# Protein content of untreated rat precision-cut liver slices after 48 h culture (rows 1–187 of 1687)

Precision-cut liver slices are thin sections of liver that keep its cell types and architecture and can be kept alive in culture. Slices from adult Wistar rats were cultured for 48 h in Williams' medium E with glucose and gentamicin, with fresh medium after the first day and no enzyme added. They are the baseline for testing enzymes used to release extracellular vesicles from tissue.

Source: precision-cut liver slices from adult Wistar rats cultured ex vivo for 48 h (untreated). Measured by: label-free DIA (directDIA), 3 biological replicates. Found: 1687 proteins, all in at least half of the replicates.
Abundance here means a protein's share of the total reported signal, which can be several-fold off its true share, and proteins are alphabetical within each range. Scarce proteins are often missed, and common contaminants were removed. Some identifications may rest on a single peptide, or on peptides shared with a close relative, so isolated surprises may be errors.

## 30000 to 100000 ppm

| symbol | description |
| --- | --- |
| Cps1 | Carbamoyl-phosphate synthase [ammonia], mitochondrial |

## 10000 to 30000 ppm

| gene name | protein name |
| --- | --- |
| Actb | Actin, cytoplasmic 1 |
| Aldh2 | Aldehyde dehydrogenase, mitochondrial |
| Aldob | Fructose-bisphosphate aldolase B |
| Atp5f1a | ATP synthase F(1) complex subunit alpha, mitochondrial |
| Atp5f1b | ATP synthase F(1) complex catalytic subunit beta, mitochondrial |
| Bhmt | Betaine--homocysteine S-methyltransferase 1 |
| Cat | Catalase |
| Glud1 | Glutamate dehydrogenase 1, mitochondrial |
| Gstm1 | Glutathione S-transferase Mu 1 |
| Hmgcs2 | Hydroxymethylglutaryl-CoA synthase, mitochondrial |

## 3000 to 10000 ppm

| symbol | protein name |
| --- | --- |
| Acaa2 | 3-ketoacyl-CoA thiolase, mitochondrial |
| Acsl1 | Long-chain-fatty-acid--CoA ligase 1 |
| Acsl5 | Long-chain-fatty-acid--CoA ligase 5 |
| Adh1 | Alcohol dehydrogenase 1 |
| Ahcy | Adenosylhomocysteinase |
| Ak2 | Adenylate kinase 2, mitochondrial |
| Aldh4a1 | Delta-1-pyrroline-5-carboxylate dehydrogenase, mitochondrial |
| Aldh6a1 | Methylmalonate-semialdehyde/malonate-semialdehyde dehydrogenase [acylating], mitochondrial |
| Aldh9a1 | 4-trimethylaminobutyraldehyde dehydrogenase |
| Arg1 | Arginase-1 |
| Ass1 | Argininosuccinate synthase |
| Baat | Bile acid-CoA:amino acid N-acyltransferase |
| Bdh1 | D-beta-hydroxybutyrate dehydrogenase, mitochondrial |
| Ca3 | Carbonic anhydrase 3 |
| Calr | Calreticulin |
| Cth | Cystathionine gamma-lyase |
| Cyp2d10 | Cytochrome P450 2D10 |
| Dmgdh | Dimethylglycine dehydrogenase, mitochondrial |
| Eef1a1 | Elongation factor 1-alpha 1 |
| Ephx1 | Epoxide hydrolase 1 |
| Fabp1 | Fatty acid-binding protein, liver |
| Fbp1 | Fructose-1,6-bisphosphatase 1 |
| Got2 | Aspartate aminotransferase, mitochondrial |
| Gsta1 | Glutathione S-transferase alpha-1 |
| Gsta3 | Glutathione S-transferase alpha-3 |
| Gstm2 | Glutathione S-transferase Mu 2 |
| H3-3b | Histone H3.3 |
| H4c2 | Histone H4 |
| Hadh | Hydroxyacyl-coenzyme A dehydrogenase, mitochondrial |
| Hsd17b10 | 3-hydroxyacyl-CoA dehydrogenase type-2 |
| Hsp90ab1 | Heat shock protein HSP 90-beta |
| Hsp90b1 | Endoplasmin |
| Hspa1a/Hspa1b | Heat shock 70 kDa protein 1A |
| Hspa5 | Endoplasmic reticulum chaperone BiP |
| Hspa8 | Heat shock cognate 71 kDa protein |
| Hspd1 | 60 kDa heat shock protein, mitochondrial |
| Krt18 | Keratin, type I cytoskeletal 18 |
| Krt8 | Keratin, type II cytoskeletal 8 |
| Ldha | L-lactate dehydrogenase A chain |
| Mdh2 | Malate dehydrogenase, mitochondrial |
| Mgst1 | Microsomal glutathione S-transferase 1 |
| Otc | Ornithine transcarbamylase, mitochondrial |
| P4hb | Protein disulfide-isomerase |
| Pc | Pyruvate carboxylase, mitochondrial |
| Pdia3 | Protein disulfide-isomerase A3 |
| Pdia6 | Protein disulfide-isomerase A6 |
| Prdx1 | Peroxiredoxin-1 |
| Rgn | Regucalcin |
| Rida | 2-iminobutanoate/2-iminopropanoate deaminase |
| Slc25a3 | Solute carrier family 25 member 3 |
| Slc25a5 | ADP/ATP translocase 2 |
| Slc27a5 | Long-chain fatty acid transport protein 5 |
| Tst | Thiosulfate sulfurtransferase |
| Ugt2b17 | UDP-glucuronosyltransferase 2B17 |
| Uox | Uricase |

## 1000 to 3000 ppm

| gene | description |
| --- | --- |
| A1i3 | Alpha-1-inhibitor 3 |
| A1m | Alpha-1-macroglobulin |
| Aadat | Kynurenine/alpha-aminoadipate aminotransferase, mitochondrial |
| Abhd14b | Putative protein-lysine deacylase ABHD14B |
| Acadl | Long-chain specific acyl-CoA dehydrogenase, mitochondrial |
| Acadm | Medium-chain specific acyl-CoA dehydrogenase, mitochondrial |
| Acat1 | Acetyl-CoA acetyltransferase, mitochondrial |
| Acox2 | Peroxisomal acyl-coenzyme A oxidase 2 |
| Actn4 | Alpha-actinin-4 |
| Agxt2 | Alanine--glyoxylate aminotransferase 2, mitochondrial |
| Aifm1 | Apoptosis-inducing factor 1, mitochondrial |
| Akr1a1 | Aldo-keto reductase family 1 member A1 |
| Akr1c9 | 3-alpha-hydroxysteroid dehydrogenase |
| Aldh1a1 | Aldehyde dehydrogenase 1A1 |
| Aldh1l1 | Cytosolic 10-formyltetrahydrofolate dehydrogenase |
| Aldh3a2 | Aldehyde dehydrogenase family 3 member A2 |
| Aldh7a1 | Alpha-aminoadipic semialdehyde dehydrogenase |
| Aldoa | Fructose-bisphosphate aldolase A |
| Amacr | Alpha-methylacyl-CoA racemase |
| Anxa6 | Annexin A6 |
| Atp5f1c | ATP synthase F(1) complex subunit gamma, mitochondrial |
| Atp5mf | ATP synthase F(0) complex subunit f, mitochondrial |
| Atp5po | ATP synthase peripheral stalk subunit OSCP, mitochondrial |
| Canx | Calnexin |
| Ces1d | Carboxylesterase 1D |
| Chdh | Choline dehydrogenase, mitochondrial |
| Cltc | Clathrin heavy chain 1 |
| Comt | Catechol O-methyltransferase |
| Cox4i1 | Cytochrome c oxidase subunit 4 isoform 1, mitochondrial |
| Cp | Ceruloplasmin |
| Cyp2a1 | Cytochrome P450 2A1 |
| Cyp2b3 | Cytochrome P450 2B3 |
| Cyp2c55 | Cytochrome P450 2C55 |
| Ddost | Dolichyl-diphosphooligosaccharide--protein glycosyltransferase 48 kDa subunit |
| Ddt | D-dopachrome decarboxylase |
| Decr1 | 2,4-dienoyl-CoA reductase [(3E)-enoyl-CoA-producing], mitochondrial |
| Echdc3 | Enoyl-CoA hydratase domain-containing protein 3, mitochondrial |
| Echs1 | Enoyl-CoA hydratase, mitochondrial |
| Eef2 | Elongation factor 2 |
| Eif4a2 | Eukaryotic initiation factor 4A-II |
| Eno1 | Alpha-enolase |
| Etfa | Electron transfer flavoprotein subunit alpha, mitochondrial |
| Etfb | Electron transfer flavoprotein subunit beta |
| Etfdh | Electron transfer flavoprotein-ubiquinone oxidoreductase, mitochondrial |
| Fah | Fumarylacetoacetase |
| Fasn | Fatty acid synthase |
| Fgb | Fibrinogen beta chain |
| Fgg | Fibrinogen gamma chain |
| Fmo5 | Flavin-containing monooxygenase 5 |
| Gapdh | Glyceraldehyde-3-phosphate dehydrogenase |
| Gapdhs | Glyceraldehyde-3-phosphate dehydrogenase, testis-specific |
| Gsta2 | Glutathione S-transferase alpha-2 |
| Gulo | L-gulonolactone oxidase |
| H2ac18 | Histone H2A type 2-A |
| Hadha | Trifunctional enzyme subunit alpha, mitochondrial |
| Hadhb | Trifunctional enzyme subunit beta, mitochondrial |
| Hbb | Hemoglobin subunit beta-1 |
| Hsd11b1 | 11-beta-hydroxysteroid dehydrogenase 1 |
| Hsd17b2 | Estradiol 17-beta-dehydrogenase 2 |
| Hsd17b4 | Peroxisomal multifunctional enzyme type 2 |
| Hsp90aa1 | Heat shock protein HSP 90-alpha |
| Hspa9 | Stress-70 protein, mitochondrial |
| Hspe1 | 10 kDa heat shock protein, mitochondrial |
| Idh1 | Isocitrate dehydrogenase [NADP] cytoplasmic |
| Ivd | Isovaleryl-CoA dehydrogenase, mitochondrial |
| Kyat3 | Kynurenine--oxoglutarate transaminase 3 |
| Lap3 | Cytosol aminopeptidase |
| Maob | Amine oxidase [flavin-containing] B |
| Mat1a | S-adenosylmethionine synthase isoform type-1 |
| Mdh1 | Malate dehydrogenase, cytoplasmic |
| Mt-co2 | Cytochrome c oxidase subunit 2 |
| Myh9 | Myosin-9 |
| Nit2 | Omega-amidase NIT2 |
| Ogdh | 2-oxoglutarate dehydrogenase complex component E1 |
| Pdia4 | Protein disulfide-isomerase A4 |
| Pebp1 | Phosphatidylethanolamine-binding protein 1 |
| Pecr | Peroxisomal trans-2-enoyl-CoA reductase |
| Pgm1 | Phosphoglucomutase-1 |
| Phb1 | Prohibitin 1 |
| Phb2 | Prohibitin-2 |
| Pklr | Pyruvate kinase PKLR |
| Pon3 | Serum paraoxonase/lactonase 3 |
| Prdx5 | Peroxiredoxin-5, mitochondrial |
| Prdx6 | Peroxiredoxin-6 |
| Prss27 | Serine protease 27 |
| Q00715 | Histone H2B type 1 |
| Q63010 | Liver carboxylesterase B-1 |
| Rack1 | Small ribosomal subunit protein RACK1 |
| Rdh16 | Retinol dehydrogenase 16 |
| Rdh7 | Retinol dehydrogenase 7 |
| Rpl18 | Large ribosomal subunit protein eL18 |
| Rpl6 | Large ribosomal subunit protein eL6 |
| Rpl8 | Large ribosomal subunit protein uL2 |
| Rpn1 | Dolichyl-diphosphooligosaccharide--protein glycosyltransferase subunit 1 |
| Rpn2 | Dolichyl-diphosphooligosaccharide--protein glycosyltransferase subunit 2 |
| Rps3 | Small ribosomal subunit protein uS3 |
| Rps4x | Small ribosomal subunit protein eS4 |
| Rpsa | Small ribosomal subunit protein uS2 |
| Sardh | Sarcosine dehydrogenase, mitochondrial |
| Selenbp1 | Methanethiol oxidase |
| Slc25a20 | Mitochondrial carnitine/acylcarnitine carrier protein |
| Slc25a4 | ADP/ATP translocase 1 |
| Sod2 | Superoxide dismutase [Mn], mitochondrial |
| Suox | Sulfite oxidase, mitochondrial |
| Tas2r3 | Taste receptor type 2 member 3 |
| Tf | Serotransferrin |
| Tkfc | Triokinase/FMN cyclase |
| Tkt | Transketolase |
| Trap1 | Heat shock protein 75 kDa, mitochondrial |
| Tuba1a | Tubulin alpha-1A chain |
| Tuba4a | Tubulin alpha-4A chain |
| Tubb4b | Tubulin beta-4B chain |
| Tubb5 | Tubulin beta-5 chain |
| Ubb/Rps27a/Uba52/… | Polyubiquitin-B |
| Ugdh | UDP-glucose 6-dehydrogenase |
| Ugt1a1 | UDP-glucuronosyltransferase 1A1 |
| Uqcrc1 | Cytochrome b-c1 complex subunit 1, mitochondrial |
| Uqcrc2 | Cytochrome b-c1 complex subunit 2, mitochondrial |
| Vcp | Transitional endoplasmic reticulum ATPase |
| Vdac1 | Non-selective voltage-gated ion channel VDAC1 |
| Vim | Vimentin |

Urea-cycle and mitochondrial enzymes (carbamoyl-phosphate synthase 1, argininosuccinate synthase, ATP synthase, HMG-CoA synthase 2) dominate, as expected for hepatocytes. ER chaperones such as endoplasmin, BiP and calreticulin also rank among the abundant proteins, together with cytosolic and mitochondrial heat shock proteins.